**XP_020949745.1 tubulin polymerization-promoting protein family member 3, Sus scrofa**

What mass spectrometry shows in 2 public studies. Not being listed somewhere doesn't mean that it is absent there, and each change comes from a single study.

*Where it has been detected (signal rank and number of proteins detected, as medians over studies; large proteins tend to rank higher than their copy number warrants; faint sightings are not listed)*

skeletal muscle [#650 of 1800 (2 studies, 490 to 810)]
skeletal muscle (thigh) [#670 of 1700 (1 study)]
skeletal muscle (upper arm) [#720 of 1600 (1 study)]